Bet1l (BET1-like protein) in Mus musculus

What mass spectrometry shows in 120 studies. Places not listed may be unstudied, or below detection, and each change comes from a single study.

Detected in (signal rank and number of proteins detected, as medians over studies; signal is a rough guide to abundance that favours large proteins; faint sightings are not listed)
mast cells | #1300 of 6600 (1 study)
MIN6 cells | #1500 of 8300 (1 study)
hepatoma cells | #1700 of 8600 (1 study)
large intestine | #2000 of 7300 (1 study)
Paneth cells (Mus musculus with Salmonella enterica) | #1600 of 4600 (1 study)
spinal cord stem cell cultures | #2300 of 7700 (1 study)
pancreas | #2300 of 7000 (3 studies, 1800 to 2600)
liver-recruited macrophages | #1900 of 4600 (1 study)
pancreatic islets | #2400 of 7200 (4 studies, 1900 to 3600)
hepatocytes | #2200 of 5300 (2 studies, 1200 to 3200)
sublingual gland | #2000 of 3900 (1 study)
RAW264.7 cells | #2300 of 4900 (1 study)
gonadal adipose tissue | #2600 of 6400 (1 study)
cerebral cortex | #2800 of 7000 (3 studies, 2200 to 3600)
Paneth cells | #2200 of 4600 (1 study)
activated CD4+ T cells | #2200 of 4400 (1 study)
submandibular gland | #2200 of 3900 (1 study)
cortex | #2900 of 6700 (1 study)
colon epithelium (Mus musculus with Citrobacter rodentium) | #2900 of 6300 (1 study)
cerebellum | #3000 of 6300 (2 studies, 2000 to 4000)
cancer-associated fibroblasts | #2900 of 5500 (1 study)
calvarial osteoblasts | #2700 of 4800 (1 study)
subcutaneous white adipose tissue | #3300 of 7100 (2 studies, 2500 to 4000)
intestinal epithelial cells | #3300 of 7300 (1 study)
testis | #3600 of 8400 (3 studies, 2800 to 6800)
lung | #3300 of 6800 (6 studies, 1600 to 5600)
Hepa 1-6 cells | #3200 of 6100 (2 studies, 2000 to 4400)
hippocampus | #3400 of 6800 (4 studies, 2300 to 4300)
C2C12 myotubes | #3000 of 5300 (2 studies, 1900 to 4200)
gonadal white adipocytes | #3800 of 7600 (1 study)
pericytes | #3100 of 5000 (1 study)
kidney | #3700 of 7000 (4 studies, 2800 to 4600)
round spermatids | #3500 of 6100 (2 studies, 2700 to 4300)
liver | #3600 of 6400 (12 studies, middle half 3000 to 4500)
small intestine | #3200 of 5200 (1 study)
lung fibroblasts | #3800 of 7100 (1 study)
colon | #4400 of 9400 (2 studies, 4300 to 4500)
embryonic stem cells | #3200 of 4800 (5 studies, 1900 to 4000)
aorta | #3200 of 4800 (1 study)
splenic red pulp macrophages | #3700 of 6400 (1 study)
embryonic fibroblasts | #3900 of 6800 (10 studies, middle half 3400 to 4600)
fibroblasts | #4200 of 7900 (1 study)
hematopoietic progenitor cells | #3900 of 6600 (1 study)
retina | #4000 of 6800 (2 studies, 3000 to 5100)
colon epithelial cells | #4100 of 6800 (3 studies, 2400 to 4900)
femur | #3900 of 6200 (1 study)
intestine | #4500 of 7800 (2 studies, 3900 to 5100)
adipose tissue | #4200 of 6500 (1 study)
microglia | #4300 of 7000 (1 study)
brown adipose tissue | #4100 of 6100 (3 studies, 3200 to 5400)
γδT17 cells | #4100 of 6100 (1 study)
spleen | #5000 of 8600 (3 studies, 4800 to 5000)
proximal colon | #4100 of 5900 (1 study)
bone marrow | #4300 of 6200 (1 study)
CD8+ T cells | #4500 of 7100 (3 studies, 4400 to 4500)
peritoneal macrophages | #4500 of 6800 (1 study)
cytotoxic T cells | #4400 of 6600 (1 study)
dorsal root ganglion | #4800 of 7600 (2 studies, 3000 to 6700)
BV-2 cells | #5000 of 8100 (1 study)
brain | #4900 of 7600 (5 studies, 4700 to 5500)
cortical neurons | #4800 of 7300 (2 studies, 4100 to 5600)
visceral adipose tissue | #5300 of 8700 (1 study)
jejunum | #5000 of 7600 (2 studies, 3100 to 6900)
stomach | #5000 of 7700 (3 studies, 2600 to 5800)
hippocampal neurons | #5100 of 8000 (1 study)
spinal cord macrophages | #5300 of 8400 (1 study)
bone marrow-derived macrophages | #4900 of 7100 (2 studies, 4400 to 5400)
ovary | #5200 of 7900 (1 study)
subcutaneous adipose tissue | #5500 of 8700 (1 study)
primary neurons | #6200 of 9200 (1 study)

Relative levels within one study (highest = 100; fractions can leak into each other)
large intestine 100, lung 70, stomach 65, subcutaneous white adipose tissue 61, down to spleen 28

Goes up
activated vs naive — primary B cells from mouse lymph nodes — 4.3-fold (n=3)
LPS and IL-4 (24 h) vs naive — CD19+ B cells sorted from lymph nodes of adult C57BL/6 mice — 1.9-fold (n=3)
anti-CD40 (40 h) vs naive — B cells purified from lymph nodes of adult C57BL/6 mice — 2.2-fold (n=3)
anti-CD40 + IL-4 (40 h) vs naive — B cells purified from lymph nodes of adult C57BL/6 mice — 3.4-fold (n=3)
anti-IgM (40 h) vs naive — B cells purified from lymph nodes of adult C57BL/6 mice — 2.6-fold (n=3)
anti-IgM + anti-CD40 (40 h) vs naive — B cells purified from lymph nodes of adult C57BL/6 mice — 2.3-fold (n=3); this study has 2 more such comparisons
Compound 27 Elovl1 inhibitor (7 days) vs vehicle — membrane fraction of bone marrow cells from INR leukemic mice co-cultured with bone marrow endothelial cells — 1.6-fold (n=3)
CD3/CD28 activation for 24 h vs non-stimulated, empty vector — primary CD4+ T cells from mice transduced with an empty vector — 1.5-fold (n=4)
wild-type C. rodentium-attached cells (6 dpi) vs uninfected — EpCAM+ colonic epithelial cells sorted from distal colon of C57BL/6 mice — 1.3-fold (n=3)
CRM12 C. rodentium-attached cells (6 dpi) vs uninfected — EpCAM+ colonic epithelial cells sorted from distal colon of C57BL/6 mice — 1.4-fold (n=3)
Usp30 knockout vs wild type, IL-2 maintained — in vitro activated cytotoxic T lymphocytes from mouse, maintained in IL-2 — 2.1-fold (n=4)
Usp30 knockout vs wild type, both restimulated with anti-CD3 for 4.5 h plus cycloheximide — in vitro activated cytotoxic T lymphocytes from mouse, maintained in IL-2 — 3.1-fold (n=4)
medium from Atg7 knockout adipocytes vs medium from wild type adipocytes, both on high-fat diet — medium conditioned for 24 h by gonadal white adipose tissue adipocytes from high-fat-diet-fed mice — 1.9-fold (n=4)
Slc33a1 knockout with empty vector vs Slc33a1 cDNA add-back — Slc33a1 knockout KPK mouse lung cancer cells — 1.6-fold (n=3)
hepatocyte Tsc1 knockout with RagA GTP vs wild type — livers of adult female mice after 24 h fasting — 1.5-fold (n=4)
C26 tumour-bearing cachexia vs PBS control, both vehicle-treated — liver of adult male CD2F1 mice — 2.5-fold (n=4)
IL-4 vs untreated — cultured primary mouse mast cells — 1.8-fold (n=4)
IgE and IL-4 vs untreated — cultured primary mouse mast cells — 2.2-fold (n=4)
hypoxia vs normoxia, wild type — murine T cells — 1.8-fold (n=4)

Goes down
MYCi361 vs untreated, both activated — primary B cells from mouse lymph nodes — 2.1-fold (n=3)
FOXK1 overexpression vs empty vector, both activated with CD3/CD28 for 48 h — primary CD4+ T cells from mice transduced with a Foxk1 vector vs primary CD4+ T cells from mice transduced with an empty vector — 1.8-fold (n=4)
CD3/CD28 stimulation for 48 h vs not stimulated, Foxk1 knockout — CD8+ T cells from wild-type mice — 3.1-fold (n=4)
day 3 vs day 0 of reprogramming, CYLD-deficient — mouse embryonic fibroblasts and early iPSC colonies during reprogramming with Yamanaka factors — 2.1-fold (n=3)
48 h of epiblast-like cell induction vs untreated — mouse embryonic stem cells (E14TG2a) differentiated towards epiblast-like cells — 1.6-fold (n=4)
72 h of epiblast-like cell induction vs untreated — mouse embryonic stem cells (E14TG2a) differentiated towards epiblast-like cells — 1.8-fold (n=4)
Neisseria OMVs (50 µg/mL, 24 h) vs PBS — mouse macrophages in culture — 2.3-fold (n=3)
beta-cell Vps41 knockout vs floxed control — pancreatic islets of female mice — 1.7-fold (n=3)
24 h 2D culture of primary hepatocytes vs whole liver — primary hepatocytes isolated from liver of adult male C57BL/6NTac mice and 2D-cultured vs liver of adult male C57BL/6NTac mice — 1.7-fold (n=8)

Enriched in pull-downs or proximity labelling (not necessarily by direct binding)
FZD4-BioID pull-down vs GFP-BioID pull-down — streptavidin pull-downs of V5-FZD4-BioID from mouse bEnd.3 brain endothelial cells vs streptavidin pull-downs of GFP-BioID from mouse bEnd.3 brain endothelial cells — quantified only in FZD4 bait (n=2)
C15-TurboID proximity labeling vs 802-TurboID control — streptavidin pull-downs from mouse cells expressing ectromelia virus C15 protein constructs — 2.1-fold (n=5)
Advillin-Cre TurboID vs Cre-negative control, both given biotin water — streptavidin pull-downs from L3-L5 dorsal root ganglia of adult mice fed biotin water — quantified only in TurboID neurons (n=8)
LysoTag (L+) lysosome IP vs control (L-) IP — lysosome immunoprecipitates from liver of adult mice — 47-fold (n=3)

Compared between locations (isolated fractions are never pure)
kidney vs liver, ZT4 — Mus musculus nuclear extract — 1.8-fold higher (n=3)

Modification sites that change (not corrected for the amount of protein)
S37 phosphorylation (O35153): BCNU and auranofin (2 h) vs untreated, both stimulated with insulin — 3T3-L1 adipocytes differentiated in culture from fibroblasts — 2.9-fold higher (n=4)
S9 phosphorylation (O35153): dexamethasone vs untreated, both unstimulated — mouse 3T3-L1 adipocytes differentiated in culture — 2.9-fold higher (n=4)
S9 phosphorylation (O35153): antimycin A vs untreated, both unstimulated — mouse 3T3-L1 adipocytes differentiated in culture — 6.5-fold higher (n=4)